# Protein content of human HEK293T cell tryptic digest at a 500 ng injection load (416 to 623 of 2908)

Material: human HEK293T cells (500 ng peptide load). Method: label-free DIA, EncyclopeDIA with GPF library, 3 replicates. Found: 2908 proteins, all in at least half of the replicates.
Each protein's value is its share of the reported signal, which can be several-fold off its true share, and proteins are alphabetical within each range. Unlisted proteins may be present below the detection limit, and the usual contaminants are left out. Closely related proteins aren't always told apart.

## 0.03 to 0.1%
Golgi resident protein GCP60 (ACBD3)
Apoptotic chromatin condensation inducer in the nucleus (ACIN1)
Aconitate hydratase, mitochondrial (ACO2)
Acyl-coenzyme A thioesterase 2, mitochondrial (ACOT2/ACOT1)
Fatty acid CoA ligase Acsl3 (ACSL3)
Glycogen debranching enzyme (AGL)
Alkyldihydroxyacetonephosphate synthase, peroxisomal (AGPS)
Aminoacyl tRNA synthase complex-interacting multifunctional protein 2 (AIMP2)
AH receptor-interacting protein (AIP)
Retinal dehydrogenase 2 (ALDH1A2)
4-trimethylaminobutyraldehyde dehydrogenase (ALDH9A1)
Acidic leucine-rich nuclear phosphoprotein 32 family member A (ANP32A)
Annexin A6 (ANXA6)
Asparagine synthetase [glutamine-hydrolyzing] (ASNS)
ATP synthase peripheral stalk subunit OSCP, mitochondrial (ATP5PO)
V-type proton ATPase subunit B, brain isoform (ATP6V1B2)
Ataxin-2-like protein (ATXN2L)
Large proline-rich protein BAG6 (BAG6)
3'(2'),5'-bisphosphate nucleotidase 1 (BPNT1)
Calmodulin-1 (CALM1/CALM2/CALM3)
Calpain-1 catalytic subunit (CAPN1)
E3 ubiquitin-protein ligase CBL (CBL)
Chromobox protein homolog 3 (CBX3)
Hsp90 co-chaperone Cdc37 (CDC37)
Cell division cycle 5-like protein (CDC5L)
Chromodomain-helicase-DNA-binding protein 4 (CHD4)
Cysteine and histidine-rich domain-containing protein 1 (CHORDC1)
Clustered mitochondria protein homolog (CLUH)
Protein canopy homolog 2 (CNPY2)
Procollagen galactosyltransferase 1 (COLGALT1)
Coatomer subunit beta (COPB1)
Coatomer subunit gamma-1 (COPG1)
COP9 signalosome complex subunit 4 (COPS4)
Cellular retinoic acid-binding protein 2 (CRABP2)
Cystatin-B (CSTB)
Cytochrome b5 type B (CYB5B)
Aspartate--tRNA ligase, mitochondrial (DARS2)
Dynactin subunit 2 (DCTN2)
Probable ATP-dependent RNA helicase DDX41 (DDX41)
ATP-dependent RNA helicase DDX42 (DDX42)
Probable ATP-dependent RNA helicase DDX46 (DDX46)
Probable ATP-dependent RNA helicase DDX6 (DDX6)
Dihydrolipoyllysine-residue acetyltransferase component of pyruvate dehydrogenase complex, mitochondrial (DLAT)
Probable rRNA-processing protein EBP2 (EBNA1BP2)
Enoyl-CoA delta isomerase 1, mitochondrial (ECI1)
Enhancer of mRNA-decapping protein 4 (EDC4)
Elongation factor 1-alpha 1 (EEF1A1)
Eukaryotic translation initiation factor 2A (EIF2A)
Eukaryotic translation initiation factor 2D (EIF2D)
Eukaryotic translation initiation factor 4 gamma 2 (EIF4G2)
Eukaryotic translation initiation factor 5 (EIF5)
Echinoderm microtubule-associated protein-like 4 (EML4)
Protein 4.1 (EPB41)
Epidermal growth factor receptor substrate 15-like 1 (EPS15L1)
Enhancer of rudimentary homolog (ERH)
ERO1-like protein alpha (ERO1A)
Electron transfer flavoprotein subunit beta (ETFB)
Exosome complex component 10 (EXOSC10)
Protein FAM98A (FAM98A)
Phenylalanine--tRNA ligase alpha subunit (FARSA)
Farnesyl pyrophosphate synthase (FDPS)
Peptidyl-prolyl cis-trans isomerase FKBP10 (FKBP10)
Ras GTPase-activating protein-binding protein 1 (G3BP1)
Gem-associated protein 5 (GEMIN5)
ATPase GET3 (GET3)
Elongation factor G, mitochondrial (GFM1)
Glutamate dehydrogenase 1, mitochondrial (GLUD1/GLUD2)
Mannose-1-phosphate guanylyltransferase catalytic subunit beta (GMPPB)
Aspartate aminotransferase, cytoplasmic (GOT1)
General transcription factor 3C polypeptide 4 (GTF3C4)
Histidine--tRNA ligase, cytoplasmic (HARS1)
Vigilin (HDLBP)
3-hydroxyisobutyrate dehydrogenase, mitochondrial (HIBADH)
Heterogeneous nuclear ribonucleoprotein A3 (HNRNPA3)
Heterogeneous nuclear ribonucleoprotein D0 (HNRNPD)
Heterogeneous nuclear ribonucleoprotein D-like (HNRNPDL)
Heterogeneous nuclear ribonucleoprotein R (HNRNPR)
Heterogeneous nuclear ribonucleoprotein U-like protein 1 (HNRNPUL1)
Hypoxanthine-guanine phosphoribosyltransferase (HPRT1)
Heat shock 70 kDa protein 4L (HSPA4L)
Cation-independent mannose-6-phosphate receptor (IGF2R)
MICOS complex subunit MIC60 (IMMT)
Insulin receptor substrate 4 (IRS4)
Lysine--tRNA ligase (KARS1)
Kinesin-1 heavy chain (KIF5B)
Keratin, type II cytoskeletal 8 (KRT8)
Kinectin (KTN1)
Protein ERGIC-53 (LMAN1)
Leucine-rich repeat-containing protein 40 (LRRC40)
Microtubule-actin cross-linking factor 1, isoforms 1/2/3/4/5 (MACF1)
Protein mago nashi homolog (MAGOH/MAGOHB)
Microtubule-associated protein RP/EB family member 1 (MAPRE1)
Methionine adenosyltransferase 2 subunit beta (MAT2B)
DNA replication licensing factor MCM3 (MCM3)
DNA replication licensing factor MCM6 (MCM6)
NAD-dependent malic enzyme, mitochondrial (ME2)
MICAL-like protein 1 (MICALL1)
MMS19 nucleotide excision repair protein homolog (MMS19)
Mannosyl-oligosaccharide glucosidase (MOGS)
Helicase MOV-10 (MOV10)
Large ribosomal subunit protein mL37 (MRPL37)
Large ribosomal subunit protein mL40 (MRPL40)
Large ribosomal subunit protein mL66 (MRPS18A)
DNA mismatch repair protein Msh6 (MSH6)
Metastasis-associated protein MTA2 (MTA2)
Protein LYRIC (MTDH)
Myosin regulatory light chain 12B (MYL12B/MYL12A/MYL9)
Nucleosome assembly protein 1-like 1 (NAP1L1)
Asparagine--tRNA ligase, cytoplasmic (NARS1)
RNA cytidine acetyltransferase (NAT10)
Condensin complex subunit 1 (NCAPD2)
NADH-ubiquinone oxidoreductase 75 kDa subunit, mitochondrial (NDUFS1)
NADH dehydrogenase [ubiquinone] iron-sulfur protein 3, mitochondrial (NDUFS3)
NF-kappa-B-repressing factor (NKRF)
28S rRNA (cytosine(4447)-C(5))-methyltransferase (NOP2)
Vesicle-fusing ATPase (NSF)
Nuclear migration protein nudC (NUDC)
Nuclear pore complex protein Nup153 (NUP153)
Nuclear pore complex protein Nup155 (NUP155)
Nuclear pore complex protein Nup205 (NUP205)
Nuclear pore complex protein Nup214 (NUP214)
Nuclear pore complex protein Nup88 (NUP88)
Nuclear valosin-containing protein-like (NVL)
Obg-like ATPase 1 (OLA1)
Oxysterol-binding protein 1 (OSBP)
Protein PALS2 (PALS2)
Phosphoribosylformylglycinamidine synthase (PFAS)
ATP-dependent 6-phosphofructokinase, muscle type (PFKM)
Glycerol-3-phosphate phosphatase (PGP)
Membrane-associated progesterone receptor component 2 (PGRMC2)
Phosphatidylinositol transfer protein beta isoform (PITPNB)
Perilipin-3 (PLIN3)
DNA polymerase delta catalytic subunit (POLD1)
DNA-directed RNA polymerase II subunit RPB2 (POLR2B)
Inorganic pyrophosphatase (PPA1)
Peptidyl-prolyl cis-trans isomerase B (PPIB)
Serine/threonine-protein phosphatase 2A 65 kDa regulatory subunit A alpha isoform (PPP2R1A)
Thioredoxin-dependent peroxide reductase, mitochondrial (PRDX3)
U4/U6 small nuclear ribonucleoprotein Prp4 (PRPF4)
Pre-mRNA-processing factor 6 (PRPF6)
26S proteasome non-ATPase regulatory subunit 11 (PSMD11)
26S proteasome non-ATPase regulatory subunit 3 (PSMD3)
Pumilio homolog 1 (PUM1)
Pseudouridylate synthase 1 homolog (PUS1)
Pyrroline-5-carboxylate reductase 2 (PYCR2)
Double-strand-break repair protein rad21 homolog (RAD21)
mRNA export factor RAE1 (RAE1)
GTP-binding nuclear protein Ran (RAN)
Ras-related protein Rap-2c (RAP2C)
Ribonucleoprotein PTB-binding 1 (RAVER1)
RNA-binding protein 12 (RBM12)
RNA-binding protein 25 (RBM25)
RNA-binding motif protein, X chromosome (RBMX)
Retinol dehydrogenase 11 (RDH11)
E3 ubiquitin-protein ligase RNF126 (RNF126)
Small ribosomal subunit protein eS25 (RPS25)
Ribosome-binding protein 1 (RRBP1)
Deoxynucleoside triphosphate triphosphohydrolase SAMHD1 (SAMHD1)
U4/U6.U5 tri-snRNP-associated protein 1 (SART1)
Ribosome maturation protein SBDS (SBDS)
SEC23-interacting protein (SEC23IP)
Translocation protein SEC63 homolog (SEC63)
Serpin H1 (SERPINH1)
Endophilin-B1 (SH3GLB1)
Electrogenic aspartate/glutamate antiporter SLC25A13, mitochondrial (SLC25A13)
Amino acid transporter heavy chain SLC3A2 (SLC3A2)
Small acidic protein (SMAP)
Structural maintenance of chromosomes protein 1A (SMC1A)
Structural maintenance of chromosomes protein 2 (SMC2)
Structural maintenance of chromosomes protein 4 (SMC4)
Staphylococcal nuclease domain-containing protein 1 (SND1)
Double-stranded RNA-binding protein Staufen homolog 1 (STAU1)
Serine/threonine-protein kinase 26 (STK26)
Serine-threonine kinase receptor-associated protein (STRAP)
Syntaxin-12 (STX12)
Activated RNA polymerase II transcriptional coactivator p15 (SUB1)
Protein SGT1 homolog (SUGT1)
Transcription elongation factor SPT5 (SUPT5H)
TBC1 domain family member 15 (TBC1D15)
THO complex subunit 3 (THOC3)
Thimet oligopeptidase (THOP1)
Thyroid hormone receptor-associated protein 3 (THRAP3)
Transportin-1 (TNPO1)
Mitochondrial import receptor subunit TOM40 homolog (TOMM40)
Mitochondrial import receptor subunit TOM70 (TOMM70)
DNA topoisomerase 2-alpha (TOP2A)
Tropomyosin alpha-4 chain (TPM4)
Translationally-controlled tumor protein (TPT1)
E3 ubiquitin/ISG15 ligase TRIM25 (TRIM25)
Tubulin--tyrosine ligase-like protein 12 (TTLL12)
Tubulin beta-2A chain (TUBB2A)
Twinfilin-2 (TWF2)
Ubiquitin-associated protein 2-like (UBAP2L)
Ubiquitin-conjugating enzyme E2 N (UBE2N)
E3 ubiquitin-protein ligase UBR4 (UBR4)
Regulator of nonsense transcripts 1 (UPF1)
Cytochrome b-c1 complex subunit 2, mitochondrial (UQCRC2)
Ubiquitin carboxyl-terminal hydrolase 10 (USP10)
Ubiquitin carboxyl-terminal hydrolase 39 (USP39)
Non-selective voltage-gated ion channel VDAC1 (VDAC1)
Vacuolar protein sorting-associated protein 35 (VPS35)
Serine/threonine-protein kinase VRK1 (VRK1)
pre-mRNA 3' end processing protein WDR33 (WDR33)
Exportin-5 (XPO5)
Zinc finger CCCH domain-containing protein 11A (ZC3H11A)
Zinc finger CCCH-type antiviral protein 1 (ZC3HAV1)
DBIRD complex subunit ZNF326 (ZNF326)
Zyxin (ZYX)